PA0055 – DUF1993 domain-containing protein, Pseudomonas aeruginosa

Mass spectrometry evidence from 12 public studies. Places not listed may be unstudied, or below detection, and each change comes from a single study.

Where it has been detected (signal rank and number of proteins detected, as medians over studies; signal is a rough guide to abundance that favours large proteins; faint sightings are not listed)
- cultured cells; rank 660 of 2800 (9 studies, middle half 550 to 1200)
- cultured cells (Pseudomonas aeruginosa with Pseudomonas phage WCHPA-P1); rank 1200 of 3400 (1 study)
- cultured cells (Pseudomonas aeruginosa with Pseudomonas phage phiKZ); rank 1100 of 3000 (2 studies, 790 to 1500)
- intracellular in epithelial cells (Pseudomonas aeruginosa with Homo sapiens); rank 2600 of 4200 (1 study)

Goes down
- carbenicillin (4 h) vs untreated 4 h control — Pseudomonas aeruginosa clinical isolate LESB58 grown in cation-adjusted Mueller-Hinton broth — 1.7-fold (n=4)

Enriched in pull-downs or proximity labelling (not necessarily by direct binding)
- heme probe IW02 vs DMSO — probe-labelled, biotin-enriched proteins from Pseudomonas aeruginosa PAO1 cells — 3-fold (n=4)